LIPE (Hormone-sensitive lipase), Sus scrofa

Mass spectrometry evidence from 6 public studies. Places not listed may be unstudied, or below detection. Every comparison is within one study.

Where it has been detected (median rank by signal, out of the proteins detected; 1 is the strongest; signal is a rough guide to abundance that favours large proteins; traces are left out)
- breast [rank 530 of 2200 (1 study)]
- sperm [rank 450 of 1500 (2 studies, 150 to 760)]
- sperm [rank 1000 of 1700 (1 study)]
- skeletal muscle [rank 1300 of 2100 (1 study)]
- left atrium [rank 3200 of 5200 (1 study)]
- right atrium [rank 3500 of 5200 (1 study)]

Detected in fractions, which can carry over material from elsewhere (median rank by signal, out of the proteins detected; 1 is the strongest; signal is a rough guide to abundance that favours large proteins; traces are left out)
- breast, decellularized extracellular matrix [rank 210 of 1300 (1 study)]